## Rattus norvegicus Cox17, Cytochrome c oxidase copper chaperone

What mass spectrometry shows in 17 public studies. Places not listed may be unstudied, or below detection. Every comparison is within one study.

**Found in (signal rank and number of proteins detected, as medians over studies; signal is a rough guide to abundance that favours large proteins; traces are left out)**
  right ventricle | #1100 of 5300 (1 study)
  left ventricle | #1200 of 5400 (1 study)
  heart | #1200 of 4400 (3 studies, 700 to 2800)
  right atrium | #1500 of 5700 (1 study)
  left atrium | #1500 of 5600 (1 study)
  PC12 cells | #1300 of 3700 (2 studies, 1200 to 1300)
  thymus | #1700 of 3800 (1 study)
  hippocampus | #2500 of 6800 (2 studies, 1600 to 3400)
  cardiomyocytes | #2100 of 4700 (2 studies, 500 to 3700)
  heart left ventricle | #1800 of 3300 (2 studies, 1100 to 2500)
  nucleus accumbens | #2300 of 4600 (1 study)
  neurointermediate lobe of pituitary | #3500 of 7800 (1 study)
  INS-1 cells | #2800 of 4600 (1 study)
  medial prefrontal cortex | #3100 of 4500 (1 study)

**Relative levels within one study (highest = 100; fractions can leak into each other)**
  right ventricle 100, left ventricle 82, right atrium 49, left atrium 43

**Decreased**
  rat INS-1E insulinoma cells; thapsigargin 200 nM (24 h) vs untreated: 1.4-fold (n=2)

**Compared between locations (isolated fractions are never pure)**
  heart tissue of rats; right atrium vs right ventricle: 1.9-fold lower (n=3)